## Viral and host proteins co-purifying with HA-tagged mimivirus L274 in Acanthamoeba castellanii

L274 is an uncharacterized mimivirus protein, tagged with HA at its own locus in the viral genome. Acanthamoeba castellanii amoebae infected with the tagged virus were formaldehyde cross-linked 6 hours after infection, when viral factories are assembling new particles. Anti-HA pull-downs were compared with pull-downs from cells infected with untagged wild-type virus.

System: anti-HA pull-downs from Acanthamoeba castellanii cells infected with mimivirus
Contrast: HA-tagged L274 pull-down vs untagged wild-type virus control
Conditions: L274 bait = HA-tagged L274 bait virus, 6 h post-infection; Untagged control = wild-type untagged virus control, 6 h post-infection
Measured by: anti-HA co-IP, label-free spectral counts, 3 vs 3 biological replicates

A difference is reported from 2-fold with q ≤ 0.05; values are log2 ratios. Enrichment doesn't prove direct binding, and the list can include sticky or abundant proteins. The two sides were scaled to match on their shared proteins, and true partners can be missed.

Of 1105 proteins compared, 31 were enriched.

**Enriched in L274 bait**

| Id | Description | Log2 ratio |
| --- | --- | --- |
| L128 | putative GMC-type oxidoreductase | +4.6 |
| BAESF_02440.mRNA.1 | hypothetical protein | +4.6 |
| L274 | hypothetical protein | +4.5 |
| BAESF_00169.mRNA.1 | hypothetical protein | +4.0 |
| BAESF_10160.mRNA.1 | hypothetical protein | +4.0 |
| R118 | hypothetical protein | +3.9 |
| L906 | probable cholinesterase | +3.9 |
| R832_R833 | glucose-methanol-choline oxidoreductase | +3.5 |
| BAESF_08613.mRNA.1 | hypothetical protein | +3.2 |
| BAESF_13141.mRNA.1 | Luminal-binding protein 4 | +3.2 |
| BAESF_01910.mRNA.1 | hypothetical protein | +3.0 |
| L285 | hypothetical protein | +2.9 |
| BAESF_14943.mRNA.1 | hypothetical protein | +2.5 |
| L737 | hypothetical protein | +2.4 |
| BAESF_15253.mRNA.1 | hypothetical protein | +1.5 |

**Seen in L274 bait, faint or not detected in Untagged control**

| Id | Protein name | Replicates detected |
| --- | --- | --- |
| BAESF_01359.mRNA.1 | hypothetical protein | 3/3 |
| BAESF_00163.mRNA.1 | Endoplasmic reticulum-Golgi intermediate compartment protein 3 | 3/3 |
| BAESF_08793.mRNA.1 | hypothetical protein | 3/3 |
| BAESF_11139.mRNA.1 | Peroxiredoxin-2 | 3/3 |
| L725 | hypothetical protein | 3/3 |
| L243 | hypothetical protein | 3/3 |
| BAESF_04641.mRNA.1 | hypothetical protein | 3/3 |
| BAESF_01630.mRNA.1 | hypothetical protein | 3/3 |
| BAESF_06283.mRNA.1 | hypothetical protein | 3/3 |
| R827 | hypothetical protein | 3/3 |
| BAESF_02811.mRNA.1 | hypothetical protein | 3/3 |
| BAESF_03472.mRNA.1 | hypothetical protein | 3/3 |
| BAESF_08603.mRNA.1 | hypothetical protein | 3/3 |
| BAESF_11167.mRNA.1 | hypothetical protein | 3/3 |
| L724 | hypothetical protein | 3/3 |
| L99 | putative ankyrin repeat protein | 3/3 |

Several viral enzymes co-purify with the bait, notably GMC-type oxidoreductases (L128, R832_R833) and a probable cholinesterase (L906). Host proteins of the secretory pathway and redox control also appear, including the ER chaperone luminal-binding protein, an ER–Golgi intermediate compartment protein and peroxiredoxin-2. Because the cells were cross-linked before lysis, some of these may be neighbours rather than direct binders.